## Fumarate hydratase class II (fumC) in Helicobacter pylori [Q9ZJQ9]

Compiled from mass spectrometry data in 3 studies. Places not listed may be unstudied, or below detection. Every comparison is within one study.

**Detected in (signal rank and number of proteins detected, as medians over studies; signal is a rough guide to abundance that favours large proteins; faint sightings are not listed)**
- cultured cells — #88 of 1100 (3 studies, 55 to 120)

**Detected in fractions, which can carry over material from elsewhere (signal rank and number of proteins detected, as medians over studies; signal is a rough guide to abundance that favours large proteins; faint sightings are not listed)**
- cultured cells, shaving supernatant — #36 of 800 (1 study)

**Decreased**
- trypsin shaving vs no trypsin, 10 min, unfixed cells [shaving supernatant of live Helicobacter pylori strain J99 cells]: 1.8× (n=4)
- trypsin shaving vs no trypsin, 20 min, unfixed cells [shaving supernatant of live Helicobacter pylori strain J99 cells]: 1.8× (n=4)
- trypsin shaving vs no trypsin, 30 min, unfixed cells [shaving supernatant of live Helicobacter pylori strain J99 cells]: 1.6× (n=4)